== scaf4a SR-related CTD-associated factor 4a, Danio rerio [E7F4U8] ==

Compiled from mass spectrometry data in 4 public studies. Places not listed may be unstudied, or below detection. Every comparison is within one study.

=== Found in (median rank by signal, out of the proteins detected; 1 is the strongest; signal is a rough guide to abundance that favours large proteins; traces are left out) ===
  embryo [rank 2600 of 7700 (1 study)]
  larva [rank 2600 of 6000 (1 study)]
  PAC2 cells [rank 2800 of 6400 (1 study)]
  larval trunk [rank 3100 of 5700 (1 study)]